# Pseudomonas aeruginosa PA3533 Glutaredoxin [Q9HY77]

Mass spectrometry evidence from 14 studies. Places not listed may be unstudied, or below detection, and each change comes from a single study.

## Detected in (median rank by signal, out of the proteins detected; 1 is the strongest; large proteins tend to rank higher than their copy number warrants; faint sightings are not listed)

- cultured cells (Pseudomonas aeruginosa with Pseudomonas phage phiKZ) [no. 420 of 3300 (1 study)]
- cultured cells [no. 450 of 2800 (10 studies, middle half 290 to 1200)]
- cultured cells (Pseudomonas aeruginosa with Pseudomonas phage WCHPA-P1) [no. 1500 of 3400 (1 study)]
- intracellular in epithelial cells (Pseudomonas aeruginosa with Homo sapiens) [no. 1700 of 4200 (1 study)]

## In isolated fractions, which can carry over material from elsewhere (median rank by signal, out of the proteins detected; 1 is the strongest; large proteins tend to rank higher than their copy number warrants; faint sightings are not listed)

- cultured cells, soluble fraction [no. 69 of 2200 (1 study)]
- cultured cells, extracellular vesicles [no. 110 of 1800 (1 study)]

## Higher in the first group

- Pseudomonas aeruginosa cultured in LB medium to early stationary phase | oxaborole-resistant mutant 5 vs wild type | 1.7× (n=4)
- Pseudomonas aeruginosa cultured in LB medium to early stationary phase | oxaborole-resistant mutant 7 vs wild type | 1.7× (n=4)
- Pseudomonas aeruginosa cultured in LB medium to early stationary phase | oxaborole-resistant mutant 10 vs wild type | 1.6× (n=4)
- Pseudomonas aeruginosa cultured in LB medium to early stationary phase | oxaborole-resistant mutant 11 vs wild type | 1.7× (n=4)

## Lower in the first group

- Pseudomonas aeruginosa clinical isolate LESB58 grown in cation-adjusted Mueller-Hinton broth | carbenicillin (4 h) vs untreated 4 h control | 1.9× (n=4)

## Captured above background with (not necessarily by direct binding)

- probe-labelled, biotin-enriched proteins from Pseudomonas aeruginosa PAO1 cells | heme probe IW02 vs DMSO | 2.3× (n=4)